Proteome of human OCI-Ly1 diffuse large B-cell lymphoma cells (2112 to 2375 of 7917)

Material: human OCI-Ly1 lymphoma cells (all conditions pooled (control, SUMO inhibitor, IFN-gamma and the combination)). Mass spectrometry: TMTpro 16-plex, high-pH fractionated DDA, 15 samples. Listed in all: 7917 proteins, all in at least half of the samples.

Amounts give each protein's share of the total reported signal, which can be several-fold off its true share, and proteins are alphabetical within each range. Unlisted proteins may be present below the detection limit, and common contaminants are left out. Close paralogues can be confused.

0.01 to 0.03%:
Alanine--tRNA ligase, mitochondrial (AARS2) [Q5JTZ9]; Alanyl-tRNA editing protein Aarsd1 (AARSD1) [Q9BTE6]; L-aminoadipate-semialdehyde dehydrogenase-phosphopantetheinyl transferase (AASDHPPT) [Q9NRN7]; Multidrug resistance-associated protein 1 (ABCC1) [P33527]; Abl interactor 1 (ABI1) [Q8IZP0]; Fatty acid CoA ligase Acsl3 (ACSL3) [O95573]; Alpha-centractin (ACTR1A) [P61163]; Acireductone dioxygenase (ADI1) [Q9BV57]; Adenylosuccinate synthetase isozyme 2 (ADSS2) [P30520].
ATPase family gene 2 protein homolog A (AFG2A) [Q8NB90]; A-kinase anchor protein 1, mitochondrial (AKAP1) [Q92667]; A-kinase anchor protein 11 (AKAP11) [Q9UKA4]; Methylmalonate-semialdehyde/malonate-semialdehyde dehydrogenase [acylating], mitochondrial (ALDH6A1) [Q02252]; Anaphase-promoting complex subunit 2 (ANAPC2) [Q9UJX6]; DCC-interacting protein 13-alpha (APPL1) [Q9UKG1]; Rho GTPase-activating protein 4 (ARHGAP4) [P98171]; Rho GDP-dissociation inhibitor 1 (ARHGDIA) [P52565]; E3 ubiquitin-protein ligase ARIH1 (ARIH1) [Q9Y4X5].
Sodium/potassium-transporting ATPase subunit alpha-3 (ATP1A3) [P13637]; Mitochondrial dicarboxylate carrier (B4DLN1); Transcription regulator protein BACH2 (BACH2) [Q9BYV9]; Branched-chain-amino-acid aminotransferase, mitochondrial (BCAT2) [O15382]; 2-oxoisovalerate dehydrogenase subunit alpha, mitochondrial (BCKDHA) [P12694]; B-cell lymphoma 6 protein (BCL6) [P41182]; Bcl-2-associated transcription factor 1 (BCLAF1) [Q9NYF8]; B-cell linker protein (BLNK) [Q8WV28]; Bromodomain-containing protein 8 (BRD8) [Q9H0E9].
BRO1 domain-containing protein BROX (BROX) [Q5VW32]; Protein Njmu-R1 (C17orf75) [Q9HAS0]; Calcium-binding and coiled-coil domain-containing protein 1 (CALCOCO1) [Q9P1Z2]; Coiled-coil domain-containing protein 43 (CCDC43) [Q96MW1]; B-cell differentiation antigen CD72 (CD72) [P21854]; CD81 antigen (CD81) [P60033]; Cell division cycle protein 23 homolog (CDC23) [Q9UJX2]; Cyclin-dependent kinase 13 (CDK13) [Q14004]; Centrosomal protein of 41 kDa (CEP41) [Q9BYV8].
Ceramide transfer protein (CERT1) [Q9Y5P4]; CGG triplet repeat-binding protein 1 (CGGBP1) [Q9UFW8]; Charged multivesicular body protein 1A (CHMP1A) [F5H875]; Charged multivesicular body protein 2b (CHMP2B) [Q9UQN3]; Chromatin target of PRMT1 protein (CHTOP) [Q9Y3Y2]; Methylosome subunit pICln (CLNS1A) [P54105]; Putative lipid scramblase CLPTM1 (CLPTM1) [O96005]; Claspin (CLSPN) [Q9HAW4]; UMP-CMP kinase 2, mitochondrial (CMPK2) [Q5EBM0].
CCR4-NOT transcription complex subunit 2 (CNOT2) [Q9NZN8]; CCR4-NOT transcription complex subunit 9 (CNOT9) [Q92600]; Protein canopy homolog 3 (CNPY3) [Q9BT09]; Procollagen galactosyltransferase 1 (COLGALT1) [Q8NBJ5]; Cytochrome c oxidase subunit 5A, mitochondrial (COX5A) [P20674]; Carboxypeptidase D (CPD) [O75976]; Cleavage and polyadenylation specificity factor subunit 4 (CPSF4) [O95639]; Cytokine receptor-like factor 3 (CRLF3) [Q8IUI8]; Casein kinase II subunit beta (CSNK2B) [P67870].
Catenin alpha-1 (CTNNA1) [P35221]; Cathepsin S (CTSS) [P25774]; Cytochrome c (CYCS) [P99999]; DCN1-like protein 5 (DCUN1D5) [Q9BTE7]; L-xylulose reductase (DCXR) [Q7Z4W1]; ATP-dependent RNA helicase DDX55 (DDX55) [Q8NHQ9]; Differentially expressed in FDCP 6 homolog (DEF6) [Q9H4E7]; Density-regulated protein (DENR) [O43583]; DNA fragmentation factor subunit alpha (DFFA) [O00273].
Putative ATP-dependent RNA helicase DHX57 (DHX57) [Q6P158]; Protein diaphanous homolog 3 (DIAPH3) [Q9NSV4]; DnaJ homolog subfamily B member 6 (DNAJB6) [O75190]; Cytoplasmic dynein 1 intermediate chain 2 (DYNC1I2) [Q13409]; Nondiscriminating glutamyl-tRNA synthetase EARS2, mitochondrial (EARS2) [Q5JPH6]; Delta(3,5)-Delta(2,4)-dienoyl-CoA isomerase, mitochondrial (ECH1) [Q13011]; Enoyl-CoA delta isomerase 2 (ECI2) [O75521]; EF-hand domain-containing protein D2 (EFHD2) [Q96C19]; Translation initiation factor eIF2B subunit delta (EIF2B4) [Q9UI10].
RNA polymerase II elongation factor ELL (ELL) [P55199]; Echinoderm microtubule-associated protein-like 2 (EML2) [O95834]; BRCA2-interacting transcriptional repressor EMSY (EMSY) [Q7Z589]; General transcription and DNA repair factor IIH helicase subunit XPD (ERCC2) [P18074]; Erlin-2 (ERLIN2) [O94905]; S-formylglutathione hydrolase (ESD) [P10768]; Exocyst complex component 5 (EXOC5) [O00471]; Exosome complex component RRP40 (EXOSC3) [Q9NQT5]; Pre-mRNA 3'-end-processing factor FIP1 (FIP1L1) [Q6UN15].
Flotillin-1 (FLOT1) [O75955]; Focadhesin (FOCAD) [Q5VW36]; FAD-dependent oxidoreductase domain-containing protein 1 (FOXRED1) [Q96CU9]; Galactokinase (GALK1) [P51570]; Polypeptide N-acetylgalactosaminyltransferase 2 (GALNT2) [Q10471]; Transcriptional repressor p66-beta (GATAD2B) [Q8WXI9]; Intron Large complex component GCFC2 (GCFC2) [P16383]; Glycine cleavage system H protein, mitochondrial (GCSH) [P23434]; PDZ domain-containing protein GIPC1 (GIPC1) [O14908].
ARF GTPase-activating protein GIT1 (GIT1) [Q9Y2X7]; mRNA export factor GLE1 (GLE1) [Q53GS7]; Glia maturation factor beta (GMFB) [P60983]; Golgi-associated PDZ and coiled-coil motif-containing protein (GOPC) [Q9HD26]; GRB2-related adapter protein (GRAP) [Q13588]; Progranulin (GRN) [P28799]; General transcription factor 3C polypeptide 5 (GTF3C5) [Q9Y5Q8]; Histone H1.10 (H1-10) [Q92522]; 2-hydroxyacyl-CoA lyase 1 (HACL1) [Q9UJ83].
Probable E3 ubiquitin-protein ligase HECTD4 (HECTD4) [Q9Y4D8]; Probable E3 ubiquitin-protein ligase HERC4 (HERC4) [Q5GLZ8]; 3-hydroxyisobutyrate dehydrogenase, mitochondrial (HIBADH) [P31937]; HIRA-interacting protein 3 (HIRIP3) [Q9BW71]; Hsp70-binding protein 1 (HSPBP1) [Q9NZL4]; 10 kDa heat shock protein, mitochondrial (HSPE1) [P61604]; Intercellular adhesion molecule 1 (ICAM1) [P05362]; Isocitrate dehydrogenase [NAD] subunit gamma, mitochondrial (IDH3G) [P51553]; Inhibitor of nuclear factor kappa-B kinase subunit beta (IKBKB) [O14920].
Integrator complex subunit 9 (INTS9) [Q9NV88]; Iron-responsive element-binding protein 2 (IREB2) [P48200]; Immunity-related GTPase family Q protein (IRGQ) [Q8WZA9]; Isochorismatase domain-containing protein 2 (ISOC2) [Q96AB3]; Kinesin-like protein KIF13B (KIF13B) [Q9NQT8]; Kinesin-like protein KIF20A (KIF20A) [O95235]; Kynurenine 3-monooxygenase (KMO) [O15229]; LanC-like protein 2 (LANCL2) [Q9NS86]; Leucine--tRNA ligase, mitochondrial (LARS2) [Q15031].
LIM and SH3 domain protein 1 (LASP1) [Q14847]; Leukocyte receptor cluster member 8 (LENG8) [Q96PV6]; Leucine-rich repeat-containing protein 57 (LRRC57) [Q8N9N7]; Leucine-rich repeat and WD repeat-containing protein 1 (LRWD1) [Q9UFC0]; Lymphocyte-specific protein 1 (LSP1) [P33241]; Leucine zipper transcription factor-like protein 1 (LZTFL1) [Q9NQ48]; Protein mago nashi homolog (MAGOH/MAGOHB) [P61326]; m-AAA protease-interacting protein 1, mitochondrial (MAIP1) [Q8WWC4]; Microtubule-associated protein 1A (MAP1A) [P78559].
Dual specificity mitogen-activated protein kinase kinase 1 (MAP2K1) [Q02750]; Mitochondrial antiviral-signaling protein (MAVS) [Q7Z434]; Methyl-CpG-binding protein 2 (MECP2) [P51608]; Mediator of RNA polymerase II transcription subunit 1 (MED1) [Q15648]; Mediator of RNA polymerase II transcription subunit 12 (MED12) [Q93074]; Mediator of RNA polymerase II transcription subunit 14 (MED14) [O60244]; Mediator of RNA polymerase II transcription subunit 16 (MED16) [Q9Y2X0]; RNA N(6)-adenosine-methyltransferase METTL16 (METTL16) [Q86W50]; Melanoma inhibitory activity protein 2 (MIA2) [Q96PC5].
Calcium uptake protein 1, mitochondrial (MICU1) [Q9BPX6]; Protein MIX23 (MIX23) [Q4VC31]; MMS19 nucleotide excision repair protein homolog (MMS19) [Q96T76]; ATPase MORC2 (MORC2) [Q9Y6X9]; Small ribosomal subunit protein uS7m (MRPS7) [Q9Y2R9]; Cytochrome c oxidase subunit 2 (MT-CO2) [P00403]; Diphosphomevalonate decarboxylase (MVD) [P53602]; N-alpha-acetyltransferase 35, NatC auxiliary subunit (NAA35) [Q5VZE5]; Nicotinate phosphoribosyltransferase (NAPRT) [Q6XQN6].
NAD(P)H-hydrate epimerase (NAXE) [Q8NCW5]; Nuclear distribution protein nudE homolog 1 (NDE1) [Q9NXR1]; Complex I intermediate-associated protein 30, mitochondrial (NDUFAF1) [Q9Y375]; NADH dehydrogenase [ubiquinone] 1 alpha subcomplex assembly factor 4 (NDUFAF4) [Q9P032]; NADH dehydrogenase [ubiquinone] iron-sulfur protein 2, mitochondrial (NDUFS2) [O75306]; NADH dehydrogenase [ubiquinone] flavoprotein 2, mitochondrial (NDUFV2) [P19404]; NADH dehydrogenase [ubiquinone] flavoprotein 3, mitochondrial (NDUFV3) [P56181]; Negative elongation factor E (NELFE) [P18615]; MKI67 FHA domain-interacting nucleolar phosphoprotein (NIFK) [Q9BYG3].
Nucleolar complex protein 3 homolog (NOC3L) [Q8WTT2]; Protein NPAT (NPAT) [Q14207]; Glucocorticoid receptor (NR3C1) [P04150]; Tudor-interacting repair regulator protein (NUDT16L1) [Q9BRJ7]; Kinetochore protein Nuf2 (NUF2) [Q9BZD4]; Prolyl 3-hydroxylase OGFOD1 (OGFOD1) [Q8N543]; Origin recognition complex subunit 2 (ORC2) [Q13416]; Paladin (PALD1) [Q9ULE6]; Protein mono-ADP-ribosyltransferase PARP10 (PARP10) [Q53GL7].
Xaa-Pro dipeptidase (PEPD) [P12955]; 6-phosphofructo-2-kinase/fructose-2,6-bisphosphatase 2 (PFKFB2) [O60825]; Progesterone-induced-blocking factor 1 (PIBF1) [Q8WXW3]; Peptidyl-prolyl cis-trans isomerase NIMA-interacting 1 (PIN1) [Q13526]; 1-phosphatidylinositol 4,5-bisphosphate phosphodiesterase beta-3 (PLCB3) [Q01970]; Procollagen-lysine,2-oxoglutarate 5-dioxygenase 1 (PLOD1) [Q02809]; Xaa-Arg dipeptidase (PM20D2) [Q8IYS1]; Peptidyl-prolyl cis-trans isomerase G (PPIG) [Q13427]; Peptidyl-prolyl cis-trans isomerase-like 3 (PPIL3) [Q9H2H8].
Serine/threonine-protein phosphatase 4 regulatory subunit 1 (PPP4R1) [Q8TF05]; PRKR-interacting protein 1 (PRKRIP1) [Q9H875]; Proteasome subunit beta type-4 (PSMB4) [P28070]; Proteasome subunit beta type-8 (PSMB8) [P28062]; PSME3-interacting protein (PSME3IP1) [Q9GZU8]; Proteasome inhibitor PI31 subunit (PSMF1) [Q5QPM7]; Pumilio homolog 2 (PUM2) [Q8TB72]; Glutamyl-tRNA(Gln) amidotransferase subunit A, mitochondrial (QRSL1) [Q9H0R6]; Rab-like protein 6 (RABL6) [Q3YEC7].
RAF proto-oncogene serine/threonine-protein kinase (RAF1) [P04049]; Ras association domain-containing protein 2 (RASSF2) [P50749]; Histone-binding protein RBBP4 (RBBP4) [Q09028]; Transcription factor p65 (RELA) [Q04206]; RAB11-binding protein RELCH (RELCH) [Q9P260]; RalBP1-associated Eps domain-containing protein 1 (REPS1) [Q96D71]; Rho-related GTP-binding protein RhoG (RHOG) [P84095]; Rho family-interacting cell polarization regulator 2 (RIPOR2) [Q9Y4F9]; RING finger protein 214 (RNF214) [Q8ND24].
Ribose-5-phosphate isomerase (RPIA) [P49247]; Large ribosomal subunit protein uL11 (RPL12) [P30050]; Large ribosomal subunit protein eL18 (RPL18) [Q07020]; Large ribosomal subunit protein eL30 (RPL30) [P62888]; Large ribosomal subunit protein eL32 (RPL32) [P62910]; Regulation of nuclear pre-mRNA domain-containing protein 1B (RPRD1B) [Q9NQG5]; Ribosome biogenesis regulatory protein homolog (RRS1) [Q15050]; Ribosomal L1 domain-containing protein 1 (RSL1D1) [O76021]; Phosphatidylinositol-3-phosphatase SAC1 (SACM1L) [Q9NTJ5].
Scaffold attachment factor B2 (SAFB2) [Q14151]; Secretory carrier-associated membrane protein 1 (SCAMP1) [O15126]; Secernin-1 (SCRN1) [Q12765]; Nucleoporin SEH1 (SEH1L) [Q96EE3]; Splicing factor 3A subunit 2 (SF3A2) [Q15428]; Anion exchange protein 2 (SLC4A2) [P04920]; Pre-mRNA-splicing factor SLU7 (SLU7) [O95391]; SWI/SNF-related matrix-associated actin-dependent regulator of chromatin subfamily A containing DEAD/H box 1 (SMARCAD1) [Q9H4L7]; Sorting nexin-3 (SNX3) [O60493].
Protein SPT2 homolog (SPTY2D1) [Q68D10]; Helicase SRCAP (SRCAP) [Q6ZRS2]; Spermidine synthase (SRM) [P19623]; STAM-binding protein (STAMBP) [O95630]; STING ER exit protein (STEEP1) [Q9H5V9]; Serine/threonine-protein kinase 26 (STK26) [Q9P289]; STE20/SPS1-related proline-alanine-rich protein kinase (STK39) [Q9UEW8]; Striatin (STRN) [O43815]; Threonine--tRNA ligase, mitochondrial (TARS2) [Q9BW92].
TBC1 domain family member 5 (TBC1D5) [Q92609]; TBC1 domain family member 9B (TBC1D9B) [Q66K14]; Tubulin-folding cofactor B (TBCB) [Q99426]; FAST kinase domain-containing protein 4 (TBRG4) [Q969Z0]; Transcription factor 20 (TCF20) [Q9UGU0]; Telomere length regulation protein TEL2 homolog (TELO2) [Q9Y4R8]; Telomeric repeat-binding factor 2 (TERF2) [Q15554]; Telomeric repeat-binding factor 2-interacting protein 1 (TERF2IP) [Q9NYB0]; Transcription factor A, mitochondrial (TFAM) [Q00059].
Trimethylguanosine synthase (TGS1) [Q96RS0]; THO complex subunit 3 (THOC3) [Q96J01]; THO complex subunit 5 (THOC5) [Q13769]; Thymocyte nuclear protein 1 (THYN1) [Q9P016]; Transmembrane 9 superfamily member 4 (TM9SF4) [Q92544]; Tumor necrosis factor alpha-induced protein 8 (TNFAIP8) [O95379]; DNA topoisomerase 3-alpha (TOP3A) [Q13472]; Tumor protein D54 (TPD52L2) [O43399]; Thiopurine S-methyltransferase (TPMT) [P51580].
tRNA (uracil-5-)-methyltransferase homolog A (TRMT2A) [Q8IZ69]; Tuberin (TSC2) [P49815]; Tetratricopeptide repeat protein 4 (TTC4) [O95801]; Terminal uridylyltransferase 4 (TUT4) [Q5TAX3]; Gamma-taxilin (TXLNG) [Q9NUQ3]; Thioredoxin domain-containing protein 9 (TXNDC9) [O14530]; Thymidylate synthase (TYMS) [P04818]; NEDD8-activating enzyme E1 catalytic subunit (UBA3) [Q8TBC4]; Ubiquitin-conjugating enzyme E2 J1 (UBE2J1) [Q9Y385].
Ubiquitin recognition factor in ER-associated degradation protein 1 (UFD1) [Q92890]; Ubiquitin carboxyl-terminal hydrolase 1 (USP1) [O94782]; Ubiquitin carboxyl-terminal hydrolase 4 (USP4) [Q13107]; U3 small nucleolar RNA-associated protein 4 homolog (UTP4) [Q969X6]; Valine--tRNA ligase, mitochondrial (VARS2) [B7ZL25]; Synaptic vesicle membrane protein VAT-1 homolog (VAT1) [Q99536]; Non-selective voltage-gated ion channel VDAC3 (VDAC3) [Q9Y277]; Vacuolar protein sorting-associated protein 11 homolog (VPS11) [Q9H270]; Vacuolar protein sorting-associated protein 26A (VPS26A) [O75436].
Vacuolar protein sorting-associated protein 8 homolog (VPS8) [Q8N3P4]; Vacuolar protein sorting-associated protein VTA1 homolog (VTA1) [Q9NP79]; Actin-binding protein WASF2 (WASF2) [Q9Y6W5]; WASH complex subunit 2A (WASHC2A) [Q641Q2]; WD repeat-containing protein 48 (WDR48) [Q8TAF3]; WD repeat-containing protein 91 (WDR91) [A4D1P6]; WAS/WASL-interacting protein family member 1 (WIPF1) [O43516]; Protein Wiz (WIZ) [O95785]; Zinc finger CCCH domain-containing protein 7A (ZC3H7A) [Q8IWR0].
Zinc finger CCCH domain-containing protein 7B (ZC3H7B) [Q9UGR2]; Zinc finger protein 292 (ZNF292) [O60281]; E3 ubiquitin-protein ligase ZNF598 (ZNF598) [Q86UK7].